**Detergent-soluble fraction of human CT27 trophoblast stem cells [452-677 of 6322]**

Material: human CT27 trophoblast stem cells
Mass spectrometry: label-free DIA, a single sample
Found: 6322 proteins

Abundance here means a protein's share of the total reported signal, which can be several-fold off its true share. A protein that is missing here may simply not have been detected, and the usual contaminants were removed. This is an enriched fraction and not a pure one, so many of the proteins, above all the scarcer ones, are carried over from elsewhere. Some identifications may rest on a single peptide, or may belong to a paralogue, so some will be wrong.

452. ETHE1, Persulfide dioxygenase ETHE1, mitochondrial [O95571] | 0.043%
453. GRSF1, G-rich sequence factor 1 [Q12849] | 0.042%
454. SLC16A3, Monocarboxylate transporter 4 [O15427] | 0.042%
455. DAP3, Small ribosomal subunit protein mS29 [P51398] | 0.042%
456. NAP1L1, Nucleosome assembly protein 1-like 1 [P55209] | 0.042%
457. ST13, Hsc70-interacting protein [P50502] | 0.042%
458. CD276, CD276 antigen [Q5ZPR3] | 0.042%
459. CISD1, CDGSH iron-sulfur domain-containing protein 1 [Q9NZ45] | 0.042%
460. FUBP1, Far upstream element-binding protein 1 [Q96AE4] | 0.041%
461. AIFM1, Apoptosis-inducing factor 1, mitochondrial [O95831] | 0.041%
462. PARK7, Parkinson disease protein 7 [Q99497] | 0.041%
463. SRP14, Signal recognition particle 14 kDa protein [P37108] | 0.041%
464. MRPS28, Small ribosomal subunit protein bS1m [Q9Y2Q9] | 0.041%
465. CLTA, Clathrin light chain A [P09496] | 0.041%
466. TIMM44, Mitochondrial import inner membrane translocase subunit TIM44 [O43615] | 0.041%
467. DIABLO, Diablo IAP-binding mitochondrial protein [Q9NR28] | 0.04%
468. SDHB, Succinate dehydrogenase [ubiquinone] iron-sulfur subunit, mitochondrial [P21912] | 0.04%
469. COX20, Cytochrome c oxidase assembly protein COX20, mitochondrial [Q5RI15] | 0.04%
470. EIF4H, Eukaryotic translation initiation factor 4H [Q15056] | 0.04%
471. CHP1, Calcineurin B homologous protein 1 [Q99653] | 0.04%
472. NOLC1, Nucleolar and coiled-body phosphoprotein 1 [Q14978] | 0.04%
473. NARS1, Asparagine--tRNA ligase, cytoplasmic [O43776] | 0.04%
474. SYPL1, Synaptophysin-like protein 1 [Q16563] | 0.04%
475. SSR4, Translocon-associated protein subunit delta [P51571] | 0.04%
476. UBA1, Ubiquitin-like modifier-activating enzyme 1 [P22314] | 0.04%
477. CDC37, Hsp90 co-chaperone Cdc37 [Q16543] | 0.04%
478. PRKDC, DNA-dependent protein kinase catalytic subunit [P78527] | 0.04%
479. TXNDC12, Thioredoxin domain-containing protein 12 [O95881] | 0.04%
480. DBI, Acyl-CoA-binding protein [P07108] | 0.04%
481. ACTR3, Actin-related protein 3 [P61158] | 0.039%
482. ARG2, Arginase-2, mitochondrial [P78540] | 0.039%
483. HMOX2, Heme oxygenase 2 [P30519] | 0.039%
484. OCIAD1, OCIA domain-containing protein 1 [Q9NX40] | 0.039%
485. TSFM, Elongation factor Ts, mitochondrial [P43897] | 0.039%
486. RPS26, Small ribosomal subunit protein eS26 [P62854] | 0.039%
487. PSPC1, Paraspeckle component 1 [Q8WXF1] | 0.039%
488. LMNB1, Lamin-B1 [P20700] | 0.039%
489. VAT1, Synaptic vesicle membrane protein VAT-1 homolog [Q99536] | 0.039%
490. RTN3, Reticulon-3 [O95197] | 0.039%
491. SPCS2, Signal peptidase complex subunit 2 [Q15005] | 0.039%
492. ARID3A, AT-rich interactive domain-containing protein 3A [Q99856] | 0.039%
493. LAMTOR5, Ragulator complex protein LAMTOR5 [O43504] | 0.039%
494. ECHS1, Enoyl-CoA hydratase, mitochondrial [P30084] | 0.039%
495. CPSF6, Cleavage and polyadenylation specificity factor subunit 6 [Q16630] | 0.039%
496. RAD23B, UV excision repair protein RAD23 homolog B [P54727] | 0.039%
497. STOML2, Stomatin-like protein 2, mitochondrial [Q9UJZ1] | 0.038%
498. TPT1, Translationally-controlled tumor protein [P13693] | 0.038%
499. RCN3, Reticulocalbin-3 [Q96D15] | 0.038%
500. REEP5, Receptor expression-enhancing protein 5 [Q00765] | 0.038%
501. EIF4G1, Eukaryotic translation initiation factor 4 gamma 1 [Q04637] | 0.038%
502. ACO2, Aconitate hydratase, mitochondrial [Q99798] | 0.038%
503. NUMA1, Nuclear mitotic apparatus protein 1 [Q14980] | 0.038%
504. TOMM22, Mitochondrial import receptor subunit TOM22 homolog [Q9NS69] | 0.038%
505. TCP1, T-complex protein 1 subunit alpha [P17987] | 0.038%
506. EWSR1, RNA-binding protein EWS [Q01844] | 0.038%
507. WDR1, WD repeat-containing protein 1 [O75083] | 0.038%
508. MYH9, Myosin-9 [P35579] | 0.038%
509. FKBP1A, Peptidyl-prolyl cis-trans isomerase FKBP1A [P62942] | 0.038%
510. BAX, Apoptosis regulator BAX [Q07812] | 0.038%
511. TM9SF2, Transmembrane 9 superfamily member 2 [Q99805] | 0.037%
512. CALD1, Caldesmon [Q05682] | 0.037%
513. SAR1A, Small COPII coat GTPase SAR1A [Q9NR31] | 0.037%
514. RCC1, Regulator of chromosome condensation [P18754] | 0.037%
515. MRPS27, Small ribosomal subunit protein mS27 [Q92552] | 0.037%
516. SUMO1, Small ubiquitin-related modifier 1 [P63165] | 0.037%
517. DBN1, Drebrin [Q16643] | 0.037%
518. VARS1, Valine--tRNA ligase [P26640] | 0.037%
519. PALM2AKAP2, PALM2-AKAP2 fusion protein [Q9Y2D5] | 0.037%
520. ITGA2, Integrin alpha-2 [P17301] | 0.037%
521. SNRPA1, U2 small nuclear ribonucleoprotein A' [P09661] | 0.037%
522. ERLIN2, Erlin-2 [O94905] | 0.037%
523. HINT2, Adenosine 5'-monophosphoramidase HINT2 [Q9BX68] | 0.036%
524. KRAS, GTPase KRas [P01116] | 0.036%
525. ECH1, Delta(3,5)-Delta(2,4)-dienoyl-CoA isomerase, mitochondrial [Q13011] | 0.036%
526. DEK, Protein DEK [P35659] | 0.036%
527. CTSD, Cathepsin D [P07339] | 0.036%
528. NDUFA4, Cytochrome c oxidase subunit NDUFA4 [O00483] | 0.036%
529. TECR, Very-long-chain enoyl-CoA reductase [Q9NZ01] | 0.036%
530. NUCB1, Nucleobindin-1 [Q02818] | 0.036%
531. CADM1, Cell adhesion molecule 1 [Q9BY67] | 0.036%
532. YWHAQ, 14-3-3 protein theta [P27348] | 0.036%
533. HADHB, Trifunctional enzyme subunit beta, mitochondrial [P55084] | 0.036%
534. HDAC2, Histone deacetylase 2 [Q92769] | 0.036%
535. RPL30, Large ribosomal subunit protein eL30 [P62888] | 0.036%
536. TXN2, Thioredoxin, mitochondrial [Q99757] | 0.036%
537. RCN2, Reticulocalbin-2 [Q14257] | 0.036%
538. ANXA6, Annexin A6 [P08133] | 0.036%
539. COX7A2, Cytochrome c oxidase subunit 7A2, mitochondrial [P14406] | 0.035%
540. CD59, CD59 glycoprotein [P13987] | 0.035%
541. TIMM8A, Mitochondrial import inner membrane translocase subunit Tim8 A [O60220] | 0.035%
542. DDX3X, ATP-dependent RNA helicase DDX3X [O00571] | 0.035%
543. GARS1, Glycine--tRNA ligase [P41250] | 0.035%
544. GLDC, Glycine dehydrogenase (decarboxylating), mitochondrial [P23378] | 0.035%
545. SF3A3, Splicing factor 3A subunit 3 [Q12874] | 0.035%
546. EIF4A2, Eukaryotic initiation factor 4A-II [Q14240] | 0.035%
547. CLIC4, Chloride intracellular channel protein 4 [Q9Y696] | 0.035%
548. SCD, Stearoyl-CoA desaturase [O00767] | 0.035%
549. PSMD11, 26S proteasome non-ATPase regulatory subunit 11 [O00231] | 0.035%
550. SFN, 14-3-3 protein sigma [P31947] | 0.035%
551. ALDH4A1, Delta-1-pyrroline-5-carboxylate dehydrogenase, mitochondrial [P30038] | 0.035%
552. THRAP3, Thyroid hormone receptor-associated protein 3 [Q9Y2W1] | 0.035%
553. LASP1, LIM and SH3 domain protein 1 [Q14847] | 0.034%
554. SSB, Lupus La protein [P05455] | 0.034%
555. SRRM2, Serine/arginine repetitive matrix protein 2 [Q9UQ35] | 0.034%
556. ELAVL1, ELAV-like protein 1 [Q15717] | 0.034%
557. SUB1, Activated RNA polymerase II transcriptional coactivator p15 [P53999] | 0.034%
558. LIN7C, Protein lin-7 homolog C [Q9NUP9] | 0.034%
559. TBCA, Tubulin-specific chaperone A [O75347] | 0.034%
560. CAPRIN1, Caprin-1 [Q14444] | 0.034%
561. CCT7, T-complex protein 1 subunit eta [Q99832] | 0.034%
562. NPTN, Neuroplastin [Q9Y639] | 0.034%
563. ARPC4, Actin-related protein 2/3 complex subunit 4 [P59998] | 0.034%
564. CHCHD2, Coiled-coil-helix-coiled-coil-helix domain-containing protein 2 [Q9Y6H1] | 0.034%
565. UBE2I, SUMO-conjugating enzyme UBC9 [P63279] | 0.034%
566. STX12, Syntaxin-12 [Q86Y82] | 0.034%
567. RPL14, Large ribosomal subunit protein eL14 [P50914] | 0.034%
568. ASPH, Aspartyl/asparaginyl beta-hydroxylase [Q12797] | 0.034%
569. GM2A, Ganglioside GM2 activator [P17900] | 0.033%
570. ANXA3, Annexin A3 [P12429] | 0.033%
571. PPP2CA, Serine/threonine-protein phosphatase 2A catalytic subunit alpha isoform [P67775] | 0.033%
572. ATP6V1B2, V-type proton ATPase subunit B, brain isoform [P21281] | 0.033%
573. SNX2, Sorting nexin-2 [O60749] | 0.033%
574. UBE2L3, Ubiquitin-conjugating enzyme E2 L3 [P68036] | 0.033%
575. EIF4B, Eukaryotic translation initiation factor 4B [P23588] | 0.033%
576. BAIAP2, BAR/IMD domain-containing adapter protein 2 [Q9UQB8] | 0.033%
577. PEBP1, Phosphatidylethanolamine-binding protein 1 [P30086] | 0.033%
578. SRSF9, Serine/arginine-rich splicing factor 9 [Q13242] | 0.033%
579. SNRPC, U1 small nuclear ribonucleoprotein C [P09234] | 0.033%
580. DNAJC3, DnaJ homolog subfamily C member 3 [Q13217] | 0.033%
581. CKB, Creatine kinase B-type [P12277] | 0.033%
582. PSMA5, Proteasome subunit alpha type-5 [P28066] | 0.033%
583. HADH, Hydroxyacyl-coenzyme A dehydrogenase, mitochondrial [Q16836] | 0.033%
584. MIX23, Protein MIX23 [Q4VC31] | 0.033%
585. SF3B1, Splicing factor 3B subunit 1 [O75533] | 0.033%
586. CPVL, Probable serine carboxypeptidase CPVL [Q9H3G5] | 0.033%
587. EIF3C, Eukaryotic translation initiation factor 3 subunit C [Q99613] | 0.033%
588. TARDBP, TAR DNA-binding protein 43 [Q13148] | 0.033%
589. CYB5B, Cytochrome b5 type B [O43169] | 0.033%
590. PPP2R1A, Serine/threonine-protein phosphatase 2A 65 kDa regulatory subunit A alpha isoform [P30153] | 0.032%
591. RBM3, RNA-binding protein 3 [P98179] | 0.032%
592. CLU, Clusterin [P10909] | 0.032%
593. LAMTOR1, Ragulator complex protein LAMTOR1 [Q6IAA8] | 0.032%
594. GLS, Glutaminase kidney isoform, mitochondrial [O94925] | 0.032%
595. RPS7, Small ribosomal subunit protein eS7 [P62081] | 0.032%
596. CD151, CD151 antigen [P48509] | 0.032%
597. TOMM70, Mitochondrial import receptor subunit TOM70 [O94826] | 0.032%
598. LMAN2, Vesicular integral-membrane protein VIP36 [Q12907] | 0.032%
599. SLC25A13, Electrogenic aspartate/glutamate antiporter SLC25A13, mitochondrial [Q9UJS0] | 0.032%
600. TPR, Nucleoprotein TPR [P12270] | 0.032%
601. PAICS, Bifunctional phosphoribosylaminoimidazole carboxylase/phosphoribosylaminoimidazole succinocarboxamide synthetase [P22234] | 0.032%
602. PCBP2, Poly(rC)-binding protein 2 [Q15366] | 0.032%
603. RAP1B, Ras-related protein Rap-1b [P61224] | 0.032%
604. EIF3B, Eukaryotic translation initiation factor 3 subunit B [P55884] | 0.032%
605. CYB5R1, NADH-cytochrome b5 reductase 1 [Q9UHQ9] | 0.032%
606. ELOVL1, Very long chain fatty acid elongase 1 [Q9BW60] | 0.032%
607. RANGAP1, Ran GTPase-activating protein 1 [P46060] | 0.032%
608. NCEH1, Neutral cholesterol ester hydrolase 1 [Q6PIU2] | 0.031%
609. MRPL23, Large ribosomal subunit protein uL23m [Q16540] | 0.031%
610. SRPRB, Signal recognition particle receptor subunit beta [Q9Y5M8] | 0.031%
611. ITGB4, Integrin beta-4 [P16144] | 0.031%
612. PSMC6, 26S proteasome regulatory subunit 10B [P62333] | 0.031%
613. MRPS35, Small ribosomal subunit protein mS35 [P82673] | 0.031%
614. SURF4, Surfeit locus protein 4 [O15260] | 0.031%
615. FKBP8, Peptidyl-prolyl cis-trans isomerase FKBP8 [Q14318] | 0.031%
616. CD99, CD99 antigen [P14209] | 0.031%
617. PPIF, Peptidyl-prolyl cis-trans isomerase F, mitochondrial [P30405] | 0.031%
618. ECI1, Enoyl-CoA delta isomerase 1, mitochondrial [P42126] | 0.031%
619. PLEC, Plectin [Q15149] | 0.031%
620. NUP50, Nuclear pore complex protein Nup50 [Q9UKX7] | 0.031%
621. HNRNPA0, Heterogeneous nuclear ribonucleoprotein A0 [Q13151] | 0.031%
622. NENF, Neudesin [Q9UMX5] | 0.031%
623. CLPTM1, Putative lipid scramblase CLPTM1 [O96005] | 0.031%
624. TIMM50, Mitochondrial import inner membrane translocase subunit TIM50 [Q3ZCQ8] | 0.031%
625. ARHGDIA, Rho GDP-dissociation inhibitor 1 [P52565] | 0.031%
626. PTBP2, Polypyrimidine tract-binding protein 2 [Q9UKA9] | 0.03%
627. UBQLN4, Ubiquilin-4 [Q9NRR5] | 0.03%
628. PRDX6, Peroxiredoxin-6 [P30041] | 0.03%
629. L1TD1, LINE-1 type transposase domain-containing protein 1 [Q5T7N2] | 0.03%
630. API5, Apoptosis inhibitor 5 [Q9BZZ5] | 0.03%
631. RAB21, Ras-related protein Rab-21 [Q9UL25] | 0.03%
632. VCL, Vinculin [P18206] | 0.03%
633. VAMP3, Vesicle-associated membrane protein 3 [Q15836] | 0.03%
634. PLP2, Proteolipid protein 2 [Q04941] | 0.03%
635. PHGDH, D-3-phosphoglycerate dehydrogenase [O43175] | 0.03%
636. PSMC2, 26S proteasome regulatory subunit 7 [P35998] | 0.03%
637. EIF3A, Eukaryotic translation initiation factor 3 subunit A [Q14152] | 0.03%
638. PSMD4, 26S proteasome non-ATPase regulatory subunit 4 [P55036] | 0.03%
639. XRN2, 5'-3' exoribonuclease 2 [Q9H0D6] | 0.03%
640. CLPP, ATP-dependent Clp protease proteolytic subunit, mitochondrial [Q16740] | 0.03%
641. RPL34, Large ribosomal subunit protein eL34 [P49207] | 0.03%
642. TOMM6, Mitochondrial import receptor subunit TOM6 homolog [Q96B49] | 0.03%
643. SARS1, Serine--tRNA ligase, cytoplasmic [P49591] | 0.03%
644. LCP1, Plastin-2 [P13796] | 0.03%
645. PSMA1, Proteasome subunit alpha type-1 [P25786] | 0.03%
646. MPZL1, Myelin protein zero-like protein 1 [O95297] | 0.03%
647. NOMO1, BOS complex subunit NOMO1 [Q15155] | 0.03%
648. EIF3E, Eukaryotic translation initiation factor 3 subunit E [P60228] | 0.03%
649. SRSF6, Serine/arginine-rich splicing factor 6 [Q13247] | 0.03%
650. CLIC1, Chloride intracellular channel protein 1 [O00299] | 0.03%
651. PRXL2A, Peroxiredoxin-like 2A [Q9BRX8] | 0.029%
652. MRPS22, Small ribosomal subunit protein mS22 [P82650] | 0.029%
653. GNG12, Guanine nucleotide-binding protein G(I)/G(S)/G(O) subunit gamma-12 [Q9UBI6] | 0.029%
654. CRYZ, Quinone oxidoreductase [Q08257] | 0.029%
655. GNAI3, Guanine nucleotide-binding protein G(i) subunit alpha-3 [P08754] | 0.029%
656. CPOX, Oxygen-dependent coproporphyrinogen-III oxidase, mitochondrial [P36551] | 0.029%
657. HNRNPH3, Heterogeneous nuclear ribonucleoprotein H3 [P31942] | 0.029%
658. NUDT21, Cleavage and polyadenylation specificity factor subunit 5 [O43809] | 0.029%
659. PSMB1, Proteasome subunit beta type-1 [P20618] | 0.029%
660. SLC25A24, Mitochondrial adenyl nucleotide antiporter SLC25A24 [Q6NUK1] | 0.029%
661. PIH1D1, PIH1 domain-containing protein 1 [Q9NWS0] | 0.029%
662. HNRNPAB, Heterogeneous nuclear ribonucleoprotein A/B [Q99729] | 0.029%
663. STT3B, Dolichyl-diphosphooligosaccharide--protein glycosyltransferase subunit STT3B [Q8TCJ2] | 0.029%
664. ETFB, Electron transfer flavoprotein subunit beta [P38117] | 0.029%
665. MDC1, Mediator of DNA damage checkpoint protein 1 [Q14676] | 0.029%
666. MRPS14, Small ribosomal subunit protein uS14m [O60783] | 0.029%
667. RANBP1, Ran-specific GTPase-activating protein [P43487] | 0.028%
668. SNRPE, Small nuclear ribonucleoprotein E [P62304] | 0.028%
669. EIF2S1, Eukaryotic translation initiation factor 2 subunit 1 [P05198] | 0.028%
670. ATAD3A, ATPase family AAA domain-containing protein 3A [Q9NVI7] | 0.028%
671. FADS2, Acyl-CoA 6-desaturase [O95864] | 0.028%
672. CSTF2, Cleavage stimulation factor subunit 2 [P33240] | 0.028%
673. MRPL49, Large ribosomal subunit protein mL49 [Q13405] | 0.028%
674. EIF3K, Eukaryotic translation initiation factor 3 subunit K [Q9UBQ5] | 0.028%
675. SRSF5, Serine/arginine-rich splicing factor 5 [Q13243] | 0.028%
676. COPZ1, Coatomer subunit zeta-1 [P61923] | 0.028%
677. LAMA1, Laminin subunit alpha-1 [P25391] | 0.028%